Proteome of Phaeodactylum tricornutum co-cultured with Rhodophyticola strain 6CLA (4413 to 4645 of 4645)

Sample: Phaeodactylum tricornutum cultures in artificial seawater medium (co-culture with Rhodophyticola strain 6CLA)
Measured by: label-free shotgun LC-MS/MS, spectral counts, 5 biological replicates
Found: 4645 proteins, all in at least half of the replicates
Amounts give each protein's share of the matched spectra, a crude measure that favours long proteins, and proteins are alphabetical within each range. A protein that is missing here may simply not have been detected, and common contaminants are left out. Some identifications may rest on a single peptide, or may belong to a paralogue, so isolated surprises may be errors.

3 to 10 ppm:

| id | protein name |
| --- | --- |
| 2746667897 | Ga0206392_0149 uncharacterized protein DUF3560 [uncultured Rhodobacteriaceae sp. PT6CLA] |
| 2746667977 | Ga0206392_0229 uncharacterized Zn-finger protein [uncultured Rhodobacteriaceae sp. PT6CLA] |
| 2746667997 | Ga0206392_0249 transketolase [uncultured Rhodobacteriaceae sp. PT6CLA] |
| 2746667998 | Ga0206392_0250 hypothetical protein [uncultured Rhodobacteriaceae sp. PT6CLA] |
| 2746668281 | Ga0206392_0533 amino acid/amide ABC transporter ATP-binding protein 2 (HAAT family) [uncultured Rhodobacteriaceae sp. PT6CLA] |
| 2746668610 | Ga0206392_0862 ATP-dependent proteinase [uncultured Rhodobacteriaceae sp. PT6CLA] |
| 2746668799 | Ga0206392_1051 uncharacterized Fe-S cluster protein YjdI [uncultured Rhodobacteriaceae sp. PT6CLA] |
| 2746668962 |  |
| 2746669122 | Ga0206392_1374 glycine betaine/proline transport system substrate-binding protein [uncultured Rhodobacteriaceae sp. PT6CLA] |
| 2746669311 | Ga0206392_1563 TRAP transporter TAXI family solute receptor [uncultured Rhodobacteriaceae sp. PT6CLA] |
| 2746669468 | Ga0206392_1720 ribonucleoside-diphosphate reductase class II [uncultured Rhodobacteriaceae sp. PT6CLA] |
| 2746669508 | Ga0206392_1760 SH3-like domain-containing protein [uncultured Rhodobacteriaceae sp. PT6CLA] |
| 2746669659 | Ga0206392_1911 hypothetical protein [uncultured Rhodobacteriaceae sp. PT6CLA] |
| 2746669792 | Ga0206392_2044 polysaccharide export outer membrane protein [uncultured Rhodobacteriaceae sp. PT6CLA] |
| 2746669853 | Ga0206392_2105 DNA polymerase-3 subunit gamma/tau [uncultured Rhodobacteriaceae sp. PT6CLA] |
| 2746669959 | Ga0206392_2211 uncharacterized protein DUF3775 [uncultured Rhodobacteriaceae sp. PT6CLA] |
| 2746669976 | Ga0206392_2228 aldehyde dehydrogenase (NAD+) [uncultured Rhodobacteriaceae sp. PT6CLA] |
| 2746670073 | Ga0206392_2325 branched chain amino acid aminotransferase [uncultured Rhodobacteriaceae sp. PT6CLA] |
| 2746670291 | Ga0206392_2543 carboxyl-terminal processing protease [uncultured Rhodobacteriaceae sp. PT6CLA] |
| 2746670466 | Ga0206392_2718 flagellar biosynthesis protein FlhA [uncultured Rhodobacteriaceae sp. PT6CLA] |
| 2746670598 | Ga0206392_2850 signal peptidase I [uncultured Rhodobacteriaceae sp. PT6CLA] |
| 2746670811 | Ga0206392_3063 hypothetical protein [uncultured Rhodobacteriaceae sp. PT6CLA] |
| 2746670817 | Ga0206392_3069 excinuclease ABC subunit B [uncultured Rhodobacteriaceae sp. PT6CLA] |
| 2746670905 | Ga0206392_3157 RNA polymerase primary sigma factor [uncultured Rhodobacteriaceae sp. PT6CLA] |
| 2746671006 | Ga0206392_3258 ATP synthase F1 subcomplex epsilon subunit [uncultured Rhodobacteriaceae sp. PT6CLA] |
| 2746671060 | Ga0206392_3312 hypothetical protein [uncultured Rhodobacteriaceae sp. PT6CLA] |
| 2746671157 | Ga0206392_3409 polyhydroxyalkanoate synthesis repressor PhaR [uncultured Rhodobacteriaceae sp. PT6CLA] |
| 2746671187 | Ga0206392_3439 2Fe-2S ferredoxin [uncultured Rhodobacteriaceae sp. PT6CLA] |
| 2746671285 | Ga0206392_3537 glycine hydroxymethyltransferase [uncultured Rhodobacteriaceae sp. PT6CLA] |
| 2746671380 | Ga0206392_3632 hypothetical protein [uncultured Rhodobacteriaceae sp. PT6CLA] |
| 2746671392 | Ga0206392_3644 LacI family transcriptional regulator [uncultured Rhodobacteriaceae sp. PT6CLA] |
| APC7 | Predicted protein {ECO:0000313 |
| DYNLRB | Roadblock-related dynein light chain {ECO:0000313 |
| FABFB | 3-oxoacyl- |
| GEL1 | Gelsolin {ECO:0000313 |
| HAD1 | 3-hydroxyacyl-coenzyme A dehydrogenase {ECO:0000313 |
| HCL1 | Hydroxymethylglutaryl-coenzyme A lyase {ECO:0000313 |
| Phatr3_draftJ1431.p1 | Predicted protein {ECO:0000313 |
| Phatr3_draftJ1762.p1 | Predicted protein {ECO:0000313 |
| Phatr3_EG00087.p1 |  |
| Phatr3_EG00097.p1 |  |
| Phatr3_EG00116.p1 |  |
| Phatr3_EG00370.p1 |  |
| Phatr3_EG00556.p1 |  |
| Phatr3_EG00558.p1 |  |
| Phatr3_EG00572.p1 |  |
| Phatr3_EG00949.p1 |  |
| Phatr3_EG00952.p1 |  |
| Phatr3_EG01060.p1 |  |
| Phatr3_EG01111.p1 |  |
| Phatr3_EG01281.p1 |  |
| Phatr3_EG01334.p1 |  |
| Phatr3_EG01336.p1 |  |
| Phatr3_EG01343.p1 |  |
| Phatr3_EG01483.p1 |  |
| Phatr3_EG01550.p1 |  |
| Phatr3_EG01581.p1 |  |
| Phatr3_EG01588.p1 |  |
| Phatr3_EG01726.p1 |  |
| Phatr3_EG01801.p1 |  |
| Phatr3_EG01963.p1 |  |
| Phatr3_EG02013.p1 |  |
| Phatr3_EG02038.p1 |  |
| Phatr3_EG02052.p1 |  |
| Phatr3_EG02184.p1 |  |
| Phatr3_EG02257.p1 | Proteasome subunit beta type {ECO:0000256 |
| Phatr3_EG02302.p1 | Predicted protein {ECO:0000313 |
| Phatr3_EG02366.p1 | Pol protein {ECO:0000313 |
| Phatr3_J10213.p1 | Predicted protein {ECO:0000313 |
| Phatr3_J10409.p1 | Predicted protein {ECO:0000313 |
| Phatr3_J11248.p1 | Predicted protein {ECO:0000313 |
| Phatr3_J11733.p1 | Predicted protein {ECO:0000313 |
| Phatr3_J12043.p1 | Predicted protein {ECO:0000313 |
| Phatr3_J12642.p1 |  |
| Phatr3_J12963.p1 |  |
| Phatr3_J13700.p1 | Predicted protein {ECO:0000313 |
| Phatr3_J13890.p1 |  |
| Phatr3_J14032.p1 | Predicted protein {ECO:0000313 |
| Phatr3_J15217.p1 | Hypotheticalal protein {ECO:0000313 |
| Phatr3_J16688.p1 | Predicted protein {ECO:0000313 |
| Phatr3_J17300.p1 | Lissencephaly-1 homolog {ECO:0000255 |
| Phatr3_J18197.p1 | Predicted protein {ECO:0000313 |
| Phatr3_J18549.p1 |  |
| Phatr3_J23306.p1 | Predicted protein {ECO:0000313 |
| Phatr3_J23862.p1 | Predicted protein {ECO:0000313 |
| Phatr3_J2394.p1 | Predicted protein {ECO:0000313 |
| Phatr3_J25184.p1 | Predicted protein {ECO:0000313 |
| Phatr3_J25218.p1 | Predicted protein {ECO:0000313 |
| Phatr3_J25495.p1 |  |
| Phatr3_J28841.p1 | Predicted protein {ECO:0000313 |
| Phatr3_J31740.p1 | Predicted protein {ECO:0000313 |
| Phatr3_J3183.p1 | Predicted protein {ECO:0000313 |
| Phatr3_J32095.p1 | Predicted protein {ECO:0000313 |
| Phatr3_J32191.p1 | Predicted protein {ECO:0000313 |
| Phatr3_J33217.p1 | Predicted protein {ECO:0000313 |
| Phatr3_J33380.p1 |  |
| Phatr3_J33502.p1 | Predicted protein {ECO:0000313 |
| Phatr3_J33623.p1 | Predicted protein {ECO:0000313 |
| Phatr3_J33833.p1 |  |
| Phatr3_J33845.p1 | Predicted protein {ECO:0000313 |
| Phatr3_J34217.p1 | Predicted protein {ECO:0000313 |
| Phatr3_J34944.p1 | Predicted protein {ECO:0000313 |
| Phatr3_J35301.p1 | Predicted protein {ECO:0000313 |
| Phatr3_J35363.p1 | Predicted protein {ECO:0000313 |
| Phatr3_J35637.p1 | Predicted protein {ECO:0000313 |
| Phatr3_J36095.p1 | Predicted protein {ECO:0000313 |
| Phatr3_J36142.p1 | Predicted protein {ECO:0000313 |
| Phatr3_J36180.p1 | Predicted protein {ECO:0000313 |
| Phatr3_J36398.p1 | Predicted protein {ECO:0000313 |
| Phatr3_J36844.p1 | Predicted protein {ECO:0000313 |
| Phatr3_J36877.p1 | Predicted protein {ECO:0000313 |
| Phatr3_J36970.p1 | Predicted protein {ECO:0000313 |
| Phatr3_J37009.p1 | Predicted protein {ECO:0000313 |
| Phatr3_J37020.p1 |  |
| Phatr3_J37404.p1 | Gag-pol polyprotein {ECO:0000313 |
| Phatr3_J37493.p1 | Predicted protein {ECO:0000313 |
| Phatr3_J37848.p1 | Predicted protein {ECO:0000313 |
| Phatr3_J37859.p1 | Predicted protein {ECO:0000313 |
| Phatr3_J37903.p1 | Predicted protein {ECO:0000313 |
| Phatr3_J38679.p1 | Predicted protein {ECO:0000313 |
| Phatr3_J38786.p1 | Predicted protein {ECO:0000313 |
| Phatr3_J38881.p1 | Predicted protein {ECO:0000313 |
| Phatr3_J39335.p1 | Predicted protein {ECO:0000313 |
| Phatr3_J39361.p1 | Predicted protein {ECO:0000313 |
| Phatr3_J40378.p1 | Predicted protein {ECO:0000313 |
| Phatr3_J41327.p1 | Predicted protein {ECO:0000313 |
| Phatr3_J41365.p1 | Predicted protein {ECO:0000313 |
| Phatr3_J41545.p1 | Predicted protein {ECO:0000313 |
| Phatr3_J41807.p1 | Predicted protein {ECO:0000313 |
| Phatr3_J41894.p1 | Predicted protein {ECO:0000313 |
| Phatr3_J42151.p1 | Predicted protein {ECO:0000313 |
| Phatr3_J42658.p1 | Predicted protein {ECO:0000313 |
| Phatr3_J42668.p1 | Predicted protein {ECO:0000313 |
| Phatr3_J42755.p1 | Predicted protein {ECO:0000313 |
| Phatr3_J42838.p1 | Predicted protein {ECO:0000313 |
| Phatr3_J42874.p1 | Predicted protein {ECO:0000313 |
| Phatr3_J42892.p1 | Predicted protein {ECO:0000313 |
| Phatr3_J42910.p1 | Predicted protein {ECO:0000313 |
| Phatr3_J43008.p1 | Predicted protein {ECO:0000313 |
| Phatr3_J43063.p1 | Predicted protein {ECO:0000313 |
| Phatr3_J43079.p1 | Predicted protein {ECO:0000313 |
| Phatr3_J43132.p1 | Predicted protein {ECO:0000313 |
| Phatr3_J43208.p1 | Predicted protein {ECO:0000313 |
| Phatr3_J43230.p1 | Predicted protein {ECO:0000313 |
| Phatr3_J43298.p1 | Predicted protein {ECO:0000313 |
| Phatr3_J43304.p1 | Predicted protein {ECO:0000313 |
| Phatr3_J43401.p1 | Predicted protein {ECO:0000313 |
| Phatr3_J43422.p1 | Predicted protein {ECO:0000313 |
| Phatr3_J43549.p1 | Predicted protein {ECO:0000313 |
| Phatr3_J43771.p1 | Predicted protein {ECO:0000313 |
| Phatr3_J43905.p1 | Predicted protein {ECO:0000313 |
| Phatr3_J43924.p1 | Predicted protein {ECO:0000313 |
| Phatr3_J44034.p1 | Predicted protein {ECO:0000313 |
| Phatr3_J44101.p1 | Predicted protein {ECO:0000313 |
| Phatr3_J44136.p1 | Predicted protein {ECO:0000313 |
| Phatr3_J44208.p1 | Predicted protein {ECO:0000313 |
| Phatr3_J44241.p1 | Predicted protein {ECO:0000313 |
| Phatr3_J44301.p1 | Predicted protein {ECO:0000313 |
| Phatr3_J44344.p1 | Predicted protein {ECO:0000313 |
| Phatr3_J44390.p1 | Predicted protein {ECO:0000313 |
| Phatr3_J44534.p1 | Predicted protein {ECO:0000313 |
| Phatr3_J44695.p1 | Predicted protein {ECO:0000313 |
| Phatr3_J44709.p1 | Predicted protein {ECO:0000313 |
| Phatr3_J44745.p1 | Predicted protein {ECO:0000313 |
| Phatr3_J44803.p1 |  |
| Phatr3_J45142.p1 | Predicted protein {ECO:0000313 |
| Phatr3_J45195.p1 | Predicted protein {ECO:0000313 |
| Phatr3_J45402.p1 | Predicted protein {ECO:0000313 |
| Phatr3_J45527.p1 | Predicted protein {ECO:0000313 |
| Phatr3_J45610.p1 | Predicted protein {ECO:0000313 |
| Phatr3_J45789.p1 | Predicted protein {ECO:0000313 |
| Phatr3_J45920.p1 | Predicted protein {ECO:0000313 |
| Phatr3_J45933.p1 | Predicted protein {ECO:0000313 |
| Phatr3_J46192.p1 | Predicted protein {ECO:0000313 |
| Phatr3_J46270.p1 | Predicted protein {ECO:0000313 |
| Phatr3_J46303.p1 | Predicted protein {ECO:0000313 |
| Phatr3_J46435.p1 | Predicted protein {ECO:0000313 |
| Phatr3_J46485.p1 | Predicted protein {ECO:0000313 |
| Phatr3_J46602.p1 | Predicted protein {ECO:0000313 |
| Phatr3_J46676.p1 | Predicted protein {ECO:0000313 |
| Phatr3_J47095.p1 | Predicted protein {ECO:0000313 |
| Phatr3_J47149.p1 | Predicted protein {ECO:0000313 |
| Phatr3_J47232.p1 | Predicted protein {ECO:0000313 |
| Phatr3_J47250.p1 | Phosphatidate cytidylyltransferase {ECO:0000256 |
| Phatr3_J47361.p1 | Predicted protein {ECO:0000313 |
| Phatr3_J47446.p1 | Predicted protein {ECO:0000313 |
| Phatr3_J47526.p1 | Predicted protein {ECO:0000313 |
| Phatr3_J47713.p1 | Predicted protein {ECO:0000313 |
| Phatr3_J47726.p1 | Predicted protein {ECO:0000313 |
| Phatr3_J47749.p1 |  |
| Phatr3_J47818.p1 | Predicted protein {ECO:0000313 |
| Phatr3_J47823.p1 | Predicted protein {ECO:0000313 |
| Phatr3_J47861.p1 | Predicted protein {ECO:0000313 |
| Phatr3_J47891.p1 | Predicted protein {ECO:0000313 |
| Phatr3_J48259.p1 | Predicted protein {ECO:0000313 |
| Phatr3_J48273.p1 | Predicted protein {ECO:0000313 |
| Phatr3_J48547.p1 | Predicted protein {ECO:0000313 |
| Phatr3_J48568.p1 | Predicted protein {ECO:0000313 |
| Phatr3_J48773.p1 | Predicted protein {ECO:0000313 |
| Phatr3_J48793.p1 | Predicted protein {ECO:0000313 |
| Phatr3_J48813.p1 | Predicted protein {ECO:0000313 |
| Phatr3_J49026.p1 | Predicted protein {ECO:0000313 |
| Phatr3_J49187.p1 | Predicted protein {ECO:0000313 |
| Phatr3_J49216.p1 | Predicted protein {ECO:0000313 |
| Phatr3_J49231.p1 | Predicted protein {ECO:0000313 |
| Phatr3_J49314.p1 | Predicted protein {ECO:0000313 |
| Phatr3_J49472.p1 | Predicted protein {ECO:0000313 |
| Phatr3_J49537.p1 | Predicted protein {ECO:0000313 |
| Phatr3_J49562.p1 | Predicted protein {ECO:0000313 |
| Phatr3_J49616.p1 | Predicted protein {ECO:0000313 |
| Phatr3_J49766.p1 | Predicted protein {ECO:0000313 |
| Phatr3_J49836.p1 | Predicted protein {ECO:0000313 |
| Phatr3_J50038.p1 | Predicted protein {ECO:0000313 |
| Phatr3_J50079.p1 |  |
| Phatr3_J50430.p1 | Predicted protein {ECO:0000313 |
| Phatr3_J50567.p1 | Predicted protein {ECO:0000313 |
| Phatr3_J50607.p1 | Predicted protein {ECO:0000313 |
| Phatr3_J5142.p1 | Predicted protein {ECO:0000313 |
| Phatr3_J51714.p1 |  |
| Phatr3_J51720.p1 | Fumarate reductase flavoprotein {ECO:0000313 |
| Phatr3_J52248.p1 | Alpha mannosidase {ECO:0000313 |
| Phatr3_J52260.p1 |  |
| Phatr3_J54164.p1 | Bacterial type voltage activated sodium channel {ECO:0000313 |
| Phatr3_J54494.p1 | Enoyl-coa hydratase {ECO:0000313 |
| Phatr3_J5508.p1 | Predicted protein {ECO:0000313 |
| Phatr3_J7646.p1 | Predicted protein {ECO:0000313 |
| Phatr3_J8154.p1 | Peptidyl-prolyl cis-trans isomerase {ECO:0000256 |
| Phatr3_J8538.p1 | Predicted protein {ECO:0000313 |
| Phatr3_J8772.p1 | Predicted protein {ECO:0000313 |
| Phatr3_J9137.p1 | Predicted protein {ECO:0000313 |
| Phatr3_J9904.p1 | Predicted protein {ECO:0000313 |
| SIT1 |  |
| SYBD | Predicted protein {ECO:0000313 |